## Proteins in crude mitochondrial fractions from mouse heart (rows 1–172 of 689)

Mitochondria were isolated from the hearts of C3H mice by differential centrifugation, which yields a crude organelle pellet. Spectra were matched only against a catalogue of known mitochondrial proteins (MitoCarta 2.0), so proteins outside that catalogue are not reported. Heart muscle depends almost entirely on oxidative phosphorylation for its ATP.

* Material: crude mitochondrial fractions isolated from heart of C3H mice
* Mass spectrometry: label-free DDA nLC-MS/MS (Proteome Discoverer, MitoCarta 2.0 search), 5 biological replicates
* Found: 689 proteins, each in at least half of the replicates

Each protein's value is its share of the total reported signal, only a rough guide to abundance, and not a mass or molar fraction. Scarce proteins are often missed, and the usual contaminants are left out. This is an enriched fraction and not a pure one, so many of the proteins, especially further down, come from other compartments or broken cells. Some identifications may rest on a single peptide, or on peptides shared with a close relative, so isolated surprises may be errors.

1. ATP synthase F(1) complex subunit alpha, mitochondrial (Atp5f1a) [10%, known location: mitochondrion and cell membrane]
2. ATP synthase F(1) complex catalytic subunit beta, mitochondrial (Atp5f1b) [8.2%, known location: mitochondrion]
3. Aconitate hydratase, mitochondrial (Aco2) [4.5%, known location: mitochondrion]
4. Trifunctional enzyme subunit alpha, mitochondrial (Hadha) [3.1%, known location: mitochondrion]
5. Malate dehydrogenase, mitochondrial (Mdh2) [3.1%, known location: mitochondrion]
6. Cytochrome b-c1 complex subunit 2, mitochondrial (Uqcrc2) [2.9%, known location: mitochondrion]
7. Isocitrate dehydrogenase [NADP], mitochondrial (Idh2) [2%, known location: mitochondrion]
8. 3-ketoacyl-CoA thiolase, mitochondrial (Acaa2) [2%, known location: mitochondrion]
9. Cytochrome b-c1 complex subunit 1, mitochondrial (Uqcrc1) [1.9%, known location: mitochondrion]
10. Succinate dehydrogenase [ubiquinone] flavoprotein subunit, mitochondrial (Sdha) [1.7%, known location: mitochondrion]
11. Electron transfer flavoprotein subunit beta (Etfb) [1.4%, known location: mitochondrion]
12. Medium-chain specific acyl-CoA dehydrogenase, mitochondrial (Acadm) [1.4%, known location: mitochondrion]
13. Aspartate aminotransferase, mitochondrial (Got2) [1.3%, known location: mitochondrion and cell membrane]
14. Long-chain specific acyl-CoA dehydrogenase, mitochondrial (Acadl) [1.2%, known location: mitochondrion]
15. ADP/ATP translocase 1 (Slc25a4) [1.1%, known location: mitochondrion and membrane]
16. Very long-chain specific acyl-CoA dehydrogenase, mitochondrial (Acadvl) [1.1%, known location: mitochondrion]
17. Electron transfer flavoprotein subunit alpha, mitochondrial (Etfa) [1.1%, known location: mitochondrion]
18. Creatine kinase S-type, mitochondrial (Ckmt2) [0.99%, known location: mitochondrion]
19. ATP synthase peripheral stalk subunit OSCP, mitochondrial (Atp5po) [0.99%, known location: mitochondrion]
20. 60 kDa heat shock protein, mitochondrial (Hspd1) [0.97%, known location: mitochondrion]
21. Acetyl-CoA acetyltransferase, mitochondrial (Acat1) [0.94%, known location: mitochondrion]
22. Electron transfer flavoprotein-ubiquinone oxidoreductase, mitochondrial (Etfdh) [0.94%, known location: mitochondrion]
23. NP_032736 [0.94%]
24. Dihydrolipoyl dehydrogenase, mitochondrial (Dld) [0.93%, known location: mitochondrion and nucleus]
25. Non-selective voltage-gated ion channel VDAC1 (Vdac1) [0.9%, known location: mitochondrion and cell membrane]
26. ATP synthase peripheral stalk subunit d, mitochondrial (Atp5pd) [0.88%, known location: mitochondrion]
27. ATP synthase F(1) complex subunit gamma, mitochondrial (Atp5f1c) [0.83%, known location: mitochondrion]
28. Pyruvate dehydrogenase E1 component subunit beta, mitochondrial (Pdhb) [0.82%, known location: mitochondrion]
29. Superoxide dismutase [Mn], mitochondrial (Sod2) [0.81%, known location: mitochondrion]
30. ATP synthase peripheral stalk subunit b, mitochondrial (Atp5pb) [0.74%, known location: mitochondrion]
31. GeneID:67530 Uqcrb (NP_080495) [0.74%]
32. Succinate dehydrogenase [ubiquinone] iron-sulfur subunit, mitochondrial (Sdhb) [0.74%, known location: mitochondrion]
33. Succinate--CoA ligase [ADP-forming] subunit beta, mitochondrial (Sucla2) [0.71%, known location: mitochondrion]
34. Hydroxyacyl-coenzyme A dehydrogenase, mitochondrial (Hadh) [0.71%, known location: mitochondrion and nucleus]
35. Cytochrome c oxidase subunit 4 isoform 1, mitochondrial (Cox4i1) [0.69%, known location: mitochondrion]
36. Solute carrier family 25 member 3 (Slc25a3) [0.68%, known location: mitochondrion]
37. NADH dehydrogenase [ubiquinone] flavoprotein 1, mitochondrial (Ndufv1) [0.67%, known location: mitochondrion]
38. Cytochrome c oxidase subunit 6B1 (Cox6b1) [0.66%, known location: mitochondrion]
39. Cytochrome c1, heme protein, mitochondrial (Cyc1) [0.65%, known location: mitochondrion]
40. NP_034072 [0.65%]
41. Isocitrate dehydrogenase [NAD] subunit alpha, mitochondrial (Idh3a) [0.64%, known location: mitochondrion]
42. Succinate--CoA ligase [ADP/GDP-forming] subunit alpha, mitochondrial (Suclg1) [0.64%, known location: mitochondrion]
43. Enoyl-CoA hydratase, mitochondrial (Echs1) [0.63%, known location: mitochondrion]
44. Pyruvate dehydrogenase E1 component subunit alpha, somatic form, mitochondrial (Pdha1) [0.63%, known location: mitochondrion]
45. Fumarate hydratase, mitochondrial (Fh) [0.63%, known location: mitochondrion and cytoplasm]
46. Cytochrome c oxidase subunit 5A, mitochondrial (Cox5a) [0.62%, known location: mitochondrion]
47. Citrate synthase, mitochondrial (Cs) [0.58%, known location: mitochondrion]
48. Cytochrome c, somatic (Cycs) [0.57%, known location: mitochondrion]
49. ATP synthase peripheral stalk subunit F6, mitochondrial (Atp5pf) [0.57%, known location: mitochondrion]
50. Cytochrome b-c1 complex subunit Rieske, mitochondrial (Uqcrfs1) [0.53%, known location: mitochondrion]
51. Glutamine amidotransferase-like class 1 domain-containing protein 3, mitochondrial (Gatd3) [0.52%, known location: mitochondrion]
52. Cytochrome c oxidase subunit 7A1, mitochondrial (Cox7a1) [0.49%, known location: mitochondrion]
53. Dihydrolipoyllysine-residue acetyltransferase component of pyruvate dehydrogenase complex, mitochondrial (Dlat) [0.47%, known location: mitochondrion]
54. NADH dehydrogenase [ubiquinone] 1 alpha subcomplex subunit 5 (Ndufa5) [0.45%, known location: mitochondrion]
55. Short-chain specific acyl-CoA dehydrogenase, mitochondrial (Acads) [0.44%, known location: mitochondrion]
56. Cytochrome b-c1 complex subunit 8 (Uqcrq) [0.43%, known location: mitochondrion]
57. 2,4-dienoyl-CoA reductase [(3E)-enoyl-CoA-producing], mitochondrial (Decr1) [0.42%, known location: mitochondrion]
58. Elongation factor Tu, mitochondrial (Tufm) [0.41%, known location: mitochondrion]
59. ATP synthase F(0) complex subunit g, mitochondrial (Atp5mg) [0.41%, known location: mitochondrion]
60. Stress-70 protein, mitochondrial (Hspa9) [0.4%, known location: mitochondrion and nucleus]
61. ATP synthase F(0) complex subunit e, mitochondrial (Atp5me) [0.39%, known location: mitochondrion]
62. 10 kDa heat shock protein, mitochondrial (Hspe1) [0.38%, known location: mitochondrion]
63. ATP synthase F(0) complex subunit 8 (Mtatp8) [0.38%, known location: mitochondrion]
64. Isovaleryl-CoA dehydrogenase, mitochondrial (Ivd) [0.38%, known location: mitochondrion]
65. NADH dehydrogenase [ubiquinone] iron-sulfur protein 2, mitochondrial (Ndufs2) [0.37%, known location: mitochondrion]
66. Long-chain-fatty-acid--CoA ligase 1 (Acsl1) [0.37%, known location: mitochondrion and peroxisome]
67. Acyl-coenzyme A thioesterase 13 (Acot13) [0.36%, known location: cytoplasm and cytosol]
68. Carnitine O-acetyltransferase (Crat) [0.33%, known location: endoplasmic reticulum and peroxisome]
69. MICOS complex subunit Mic19 (Chchd3) [0.33%, known location: mitochondrion and cytoplasm]
70. NADH dehydrogenase [ubiquinone] 1 beta subcomplex subunit 4 (Ndufb4) [0.33%, known location: mitochondrion]
71. Dihydrolipoyllysine-residue succinyltransferase component of 2-oxoglutarate dehydrogenase complex, mitochondrial (Dlst) [0.32%, known location: mitochondrion and nucleus]
72. NADH dehydrogenase [ubiquinone] 1 alpha subcomplex subunit 8 (Ndufa8) [0.32%, known location: mitochondrion]
73. NADH dehydrogenase [ubiquinone] iron-sulfur protein 6, mitochondrial (Ndufs6) [0.31%, known location: mitochondrion]
74. NP_570954 [0.31%]
75. NADH dehydrogenase [ubiquinone] 1 alpha subcomplex subunit 10, mitochondrial (Ndufa10) [0.3%, known location: mitochondrion]
76. Cytochrome c oxidase subunit 6C (Cox6c) [0.3%, known location: mitochondrion]
77. Carnitine O-palmitoyltransferase 2, mitochondrial (Cpt2) [0.3%, known location: mitochondrion]
78. NP_032121 [0.3%]
79. Isocitrate dehydrogenase [NAD] subunit gamma 1, mitochondrial (Idh3g) [0.29%, known location: mitochondrion]
80. Succinyl-CoA:3-ketoacid coenzyme A transferase 1, mitochondrial (Oxct1) [0.29%, known location: mitochondrion]
81. Peroxiredoxin-5, mitochondrial (Prdx5) [0.29%, known location: mitochondrion and cytoplasm]
82. Non-selective voltage-gated ion channel VDAC2 (Vdac2) [0.28%, known location: mitochondrion and membrane]
83. ATP synthase F(1) complex subunit delta, mitochondrial (Atp5f1d) [0.27%, known location: mitochondrion]
84. Prohibitin-2 (Phb2) [0.27%, known location: mitochondrion and cytoplasm]
85. Delta(3,5)-Delta(2,4)-dienoyl-CoA isomerase, mitochondrial (Ech1) [0.27%, known location: mitochondrion and peroxisome]
86. Prohibitin 1 (Phb1) [0.25%, known location: mitochondrion and nucleus]
87. Apoptosis-inducing factor 1, mitochondrial (Aifm1) [0.25%, known location: mitochondrion and cytoplasm]
88. NADH dehydrogenase [ubiquinone] 1 alpha subcomplex subunit 2 (Ndufa2) [0.25%, known location: mitochondrion]
89. NADH dehydrogenase [ubiquinone] flavoprotein 2, mitochondrial (Ndufv2) [0.23%, known location: mitochondrion]
90. Mitochondrial 2-oxoglutarate/malate carrier protein (Slc25a11) [0.23%, known location: mitochondrion]
91. Thioredoxin-dependent peroxide reductase, mitochondrial (Prdx3) [0.22%, known location: mitochondrion and cytoplasm]
92. Enoyl-CoA delta isomerase 1, mitochondrial (Eci1) [0.22%, known location: mitochondrion]
93. Peptidyl-prolyl cis-trans isomerase F, mitochondrial (Ppif) [0.21%, known location: mitochondrion]
94. Electrogenic aspartate/glutamate antiporter SLC25A12, mitochondrial (Slc25a12) [0.21%, known location: mitochondrion]
95. NADH dehydrogenase [ubiquinone] 1 beta subcomplex subunit 8, mitochondrial (Ndufb8) [0.21%, known location: mitochondrion]
96. NADH dehydrogenase [ubiquinone] 1 alpha subcomplex subunit 9, mitochondrial (Ndufa9) [0.21%, known location: mitochondrion]
97. Methylmalonate-semialdehyde/malonate-semialdehyde dehydrogenase [acylating], mitochondrial (Aldh6a1) [0.2%, known location: mitochondrion]
98. Propionyl-CoA carboxylase alpha chain, mitochondrial (Pcca) [0.18%, known location: mitochondrion]
99. NADH dehydrogenase [ubiquinone] iron-sulfur protein 5 (Ndufs5) [0.18%, known location: mitochondrion]
100. Branched-chain-amino-acid aminotransferase, mitochondrial (Bcat2) [0.17%, known location: mitochondrion]
101. Cytochrome c oxidase subunit 7C, mitochondrial (Cox7c) [0.17%, known location: mitochondrion]
102. Pyruvate dehydrogenase protein X component, mitochondrial (Pdhx) [0.17%, known location: mitochondrion]
103. Cytochrome c oxidase subunit 6A2, mitochondrial (Cox6a2) [0.17%, known location: mitochondrion]
104. NADH dehydrogenase [ubiquinone] 1 beta subcomplex subunit 9 (Ndufb9) [0.17%, known location: mitochondrion]
105. Methylcrotonoyl-CoA carboxylase subunit alpha, mitochondrial (Mccc1) [0.16%, known location: mitochondrion]
106. Carnitine O-palmitoyltransferase 1, muscle isoform (Cpt1b) [0.16%, known location: mitochondrion]
107. Glutamate dehydrogenase 1, mitochondrial (Glud1) [0.16%, known location: mitochondrion and endoplasmic reticulum]
108. Superoxide dismutase [Cu-Zn] (Sod1) [0.16%, known location: cytoplasm and nucleus]
109. CDGSH iron-sulfur domain-containing protein 1 (Cisd1) [0.15%, known location: mitochondrion]
110. ADP/ATP translocase 2 (Slc25a5) [0.15%, known location: mitochondrion and membrane]
111. Hydroxysteroid dehydrogenase-like protein 2 (Hsdl2) [0.15%, known location: peroxisome and mitochondrion]
112. Aldehyde dehydrogenase, mitochondrial (Aldh2) [0.15%, known location: mitochondrion]
113. NP_058043 [0.14%]
114. Sterol carrier protein 2 (Scp2) [0.14%, known location: cytoplasm and peroxisome]
115. Cytochrome c oxidase subunit NDUFA4 (Ndufa4) [0.14%, known location: mitochondrion]
116. NADH dehydrogenase [ubiquinone] 1 alpha subcomplex subunit 12 (Ndufa12) [0.13%, known location: mitochondrion]
117. NADH dehydrogenase [ubiquinone] iron-sulfur protein 4, mitochondrial (Ndufs4) [0.13%, known location: mitochondrion]
118. NADH dehydrogenase [ubiquinone] 1 beta subcomplex subunit 3 (Ndufb3) [0.13%, known location: mitochondrion]
119. Dehydrogenase/reductase SDR family member 4 (Dhrs4) [0.13%, known location: peroxisome]
120. NADH dehydrogenase [ubiquinone] flavoprotein 3, mitochondrial (Ndufv3) [0.13%, known location: mitochondrion]
121. NADH dehydrogenase [ubiquinone] 1 alpha subcomplex subunit 13 (Ndufa13) [0.12%, known location: mitochondrion and nucleus]
122. NADH dehydrogenase [ubiquinone] iron-sulfur protein 3, mitochondrial (Ndufs3) [0.12%, known location: mitochondrion]
123. Acyl-coenzyme A thioesterase 2, mitochondrial (Acot2) [0.12%, known location: mitochondrion]
124. Acetyl-coenzyme A synthetase 2-like, mitochondrial (Acss1) [0.12%, known location: mitochondrion]
125. Electrogenic aspartate/glutamate antiporter SLC25A13, mitochondrial (Slc25a13) [0.11%, known location: mitochondrion]
126. Mitochondrial carrier homolog 2 (Mtch2) [0.1%, known location: mitochondrion]
127. NADH dehydrogenase [ubiquinone] 1 alpha subcomplex subunit 7 (Ndufa7) [0.099%, known location: mitochondrion]
128. Methylglutaconyl-CoA hydratase, mitochondrial (Auh) [0.099%, known location: mitochondrion]
129. Lon protease homolog, mitochondrial (Lonp1) [0.097%, known location: mitochondrion]
130. MICOS complex subunit MIC13 (Micos13) [0.093%, known location: mitochondrion]
131. Ubiquinone biosynthesis protein COQ9, mitochondrial (Coq9) [0.092%, known location: mitochondrion]
132. 3-hydroxyisobutyryl-CoA hydrolase, mitochondrial (Hibch) [0.087%, known location: mitochondrion]
133. Propionyl-CoA carboxylase beta chain, mitochondrial (Pccb) [0.087%, known location: mitochondrion]
134. Dynamin-like GTPase OPA1, mitochondrial (Opa1) [0.086%, known location: mitochondrion]
135. MICOS complex subunit Mic26 (Apoo) [0.084%, known location: mitochondrion and endoplasmic reticulum]
136. Acyl carrier protein, mitochondrial (Ndufab1) [0.083%, known location: mitochondrion]
137. Cytochrome b-c1 complex subunit 9 (Uqcr10) [0.082%, known location: mitochondrion]
138. Carbamoyl-phosphate synthase [ammonia], mitochondrial (Cps1) [0.081%, known location: mitochondrion and nucleus]
139. Catalase (Cat) [0.081%, known location: peroxisome]
140. Mitochondrial carnitine/acylcarnitine carrier protein (Slc25a20) [0.08%, known location: mitochondrion]
141. Citramalyl-CoA lyase, mitochondrial (Clybl) [0.071%, known location: mitochondrion]
142. GeneID:12039 Bckdha (NP_031559) [0.071%]
143. Inorganic pyrophosphatase 2, mitochondrial (Ppa2) [0.07%, known location: mitochondrion]
144. Methylcrotonoyl-CoA carboxylase beta chain, mitochondrial (Mccc2) [0.07%, known location: mitochondrion]
145. Methylmalonyl-CoA mutase, mitochondrial (Mmut) [0.07%, known location: mitochondrion and cytoplasm]
146. Ubiquinone biosynthesis monooxygenase COQ6, mitochondrial (Coq6) [0.068%, known location: mitochondrion and Golgi]
147. Medium-chain acyl-CoA ligase ACSF2, mitochondrial (Acsf2) [0.067%, known location: mitochondrion]
148. Cytochrome c oxidase subunit 7A2, mitochondrial (Cox7a2) [0.067%, known location: mitochondrion]
149. Leucine-rich PPR motif-containing protein, mitochondrial (Lrpprc) [0.064%, known location: mitochondrion and nucleus]
150. Lipoamide acyltransferase component of branched-chain alpha-keto acid dehydrogenase complex, mitochondrial (Dbt) [0.063%, known location: mitochondrion]
151. NADH dehydrogenase [ubiquinone] 1 subunit C2 (Ndufc2) [0.063%, known location: mitochondrion]
152. MICOS complex subunit Mic27 (Apool) [0.062%, known location: mitochondrion]
153. Ornithine aminotransferase, mitochondrial (Oat) [0.062%, known location: mitochondrion]
154. NADH dehydrogenase [ubiquinone] 1 beta subcomplex subunit 2, mitochondrial (Ndufb2) [0.061%, known location: mitochondrion]
155. NADH dehydrogenase [ubiquinone] 1 beta subcomplex subunit 7 (Ndufb7) [0.061%, known location: mitochondrion]
156. 3-hydroxyisobutyrate dehydrogenase, mitochondrial (Hibadh) [0.06%, known location: mitochondrion]
157. GrpE protein homolog 1, mitochondrial (Grpel1) [0.06%, known location: mitochondrion]
158. Peroxisomal multifunctional enzyme type 2 (Hsd17b4) [0.06%, known location: peroxisome]
159. Enoyl-CoA delta isomerase 2 (Eci2) [0.059%, known location: mitochondrion and peroxisome]
160. ATPase family AAA domain-containing protein 3A (Atad3a) [0.058%, known location: mitochondrion]
161. Mitochondrial inner membrane m-AAA protease component AFG3L2 (Afg3l2) [0.058%, known location: mitochondrion]
162. (3R)-3-hydroxyacyl-CoA dehydrogenase (Hsd17b8) [0.057%, known location: mitochondrion]
163. GeneID:239017 Ogdhl (NP_001074599) [0.057%]
164. NADH dehydrogenase [ubiquinone] iron-sulfur protein 7, mitochondrial (Ndufs7) [0.056%, known location: mitochondrion]
165. Sorting and assembly machinery component 50 homolog (Samm50) [0.054%, known location: mitochondrion and cytoplasm]
166. GeneID:69875 Ndufa11 (NP_081520) [0.054%]
167. Hexokinase-1 (Hk1) [0.053%, known location: mitochondrion and cytoplasm]
168. Alpha-ketoglutarate dehydrogenase component 4 (Kgd4) [0.053%, known location: mitochondrion]
169. Glutathione S-transferase kappa 1 (Gstk1) [0.053%, known location: mitochondrion]
170. NP_001156418 [0.053%]
171. Cytochrome c oxidase subunit 2 (Mtco2) [0.051%, known location: mitochondrion]
172. Hexokinase-2 (Hk2) [0.049%, known location: mitochondrion and cytoplasm]

The ATP synthase alpha and beta subunits lead, followed by citric acid cycle and fatty acid oxidation enzymes. Two proteins typical of striated muscle are present: the sarcomeric mitochondrial creatine kinase Ckmt2, which shuttles high-energy phosphate to the myofibrils, and the ADP/ATP translocase isoform Slc25a4.